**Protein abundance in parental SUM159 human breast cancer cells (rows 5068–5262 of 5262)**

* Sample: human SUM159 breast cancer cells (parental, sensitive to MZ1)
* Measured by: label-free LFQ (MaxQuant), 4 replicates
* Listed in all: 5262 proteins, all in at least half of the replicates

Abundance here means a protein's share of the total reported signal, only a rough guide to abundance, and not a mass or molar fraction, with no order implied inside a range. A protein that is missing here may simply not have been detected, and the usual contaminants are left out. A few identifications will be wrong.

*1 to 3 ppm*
* ADAM17
* AMIGO2
* ARHGAP31
* ARHGEF28
* ARL15
* ATG12
* BRD1
* BRD8
* CBLB
* CCDC9
* CCNC
* CCNL2
* CDC42SE2
* CENPH
* CREBBP
* CSGALNACT2
* DHX34
* DIS3L
* DNAJC25
* DOCK9
* DPH1
* DSEL
* EHD3
* EIF4ENIF1
* ELL2
* ELP5
* FBXL8
* FMNL3
* FRMD4A
* FRMD4B
* GAN
* GHDC
* GLIPR1
* GMEB2/GMEB1
* GORAB
* INO80
* INPP5K
* ITM2B
* KIF13B
* LAMB2
* LZTR1
* MAGEA6/MAGEA2
* MBD1
* MPHOSPH8
* MPV17
* MTIF3
* MUL1
* NAXD
* NFKBIE
* NUBPL
* NUP42
* OSBPL5
* PACC1
* PAGE2/PAGE2B
* PHRF1
* PIK3CA
* PIK3CD/PIK3CB
* PIK3R2
* PIP5K1A
* PLXNA3
* PMM1
* POLB
* PYROXD1
* RPP14
* SETD1A
* SLC12A7
* SLC26A2
* SLC30A6
* SLC35F2
* SMARCAL1
* SPANXA1
* SSNA1
* STRIP2
* STX3
* SUPT20H
* TAF1L/TAF1
* TANC2
* TANGO6
* TECPR2
* TGFBR2
* TIMELESS
* TRMT13
* TSKU
* TTC38
* UBR2
* UGCG
* UIMC1
* ULK3
* UTP23
* WASH6P
* WRAP53
* YAE1
* YTHDC2
* ZC3H13
* ZNF451

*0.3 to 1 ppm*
* ABCB1
* ABHD3
* ACAD10
* ACADS
* ADIRF
* ANGEL2
* APTX
* ARAP3
* ARK2N
* ARRDC1
* BPHL
* BRAF
* C1orf50
* C1RL
* CAMK4
* CBX2
* CDIPT
* CDK5RAP2
* CDKN2AIPNL
* CDYL
* CEP78
* CKAP2
* COMTD1
* COQ6
* CPEB4
* DCAF8
* DOP1B
* ECT2
* EPB41L1
* EPB41L3
* ESRRA/ESRRB
* ESS2
* EZH2
* FDX2
* FERRY3
* FIGNL1
* GGT5
* GPATCH1
* GSTCD
* HDAC5/HDAC9
* HUS1
* IFIH1
* LACC1
* MAPK8/MAPK10
* MASTL
* MTMR14
* MYCBP2
* N4BP1
* NCOA6
* NDOR1
* NFKBIB
* NFRKB
* NHS
* NSUN6
* P4HTM
* PLEKHA2
* PRUNE2
* PTRH1
* RAB4B
* RAI1
* RBFA
* RNPC3
* SARAF
* SETD2
* SH3D19
* SIPA1L1
* SMAD5
* SPATS2
* SULT1A2/SULT1A1
* TAF5
* TBPL1
* TEX2
* TGOLN2
* THBD
* TNS2
* TRABD
* TRIM5
* TTI2
* TVP23B/TVP23C
* UBAP1
* UGT1A10
* UNK
* UXS1
* VEZT
* WDCP
* WDR7
* ZEB1
* ZNF217
* ZNF532

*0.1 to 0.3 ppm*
* AKR1C1
* GFOD2
* INTS2
* MCL1
* PAAT
* SLC35F6
* SMURF1/SMURF2
* TBCK
* TMEM259

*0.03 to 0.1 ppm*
* CDR2
* RC3H1